# Cricetulus griseus I79_009897 – Uncharacterized protein C20orf135-like

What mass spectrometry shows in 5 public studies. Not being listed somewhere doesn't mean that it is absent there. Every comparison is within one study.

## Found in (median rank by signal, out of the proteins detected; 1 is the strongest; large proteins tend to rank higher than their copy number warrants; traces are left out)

CHO-K1 cells	no. 350 of 3700 (4 studies, 260 to 980)
CHO-K1GS cells	no. 560 of 4700 (1 study)

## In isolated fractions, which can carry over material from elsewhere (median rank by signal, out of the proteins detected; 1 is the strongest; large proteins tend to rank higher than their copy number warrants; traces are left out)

CHO cells, subcellular fractions pooled	no. 450 of 4600 (1 study)